**eif3h (Eukaryotic translation initiation factor 3 subunit H) in Xenopus tropicalis**

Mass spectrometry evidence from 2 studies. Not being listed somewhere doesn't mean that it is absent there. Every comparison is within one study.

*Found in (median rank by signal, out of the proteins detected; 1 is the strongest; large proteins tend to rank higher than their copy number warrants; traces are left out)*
• embryo; #360 of 1900 (1 study)
• toe tip; #680 of 2300 (1 study)
• back skin; #720 of 2100 (1 study)
• toe tip with claw; #900 of 2100 (1 study)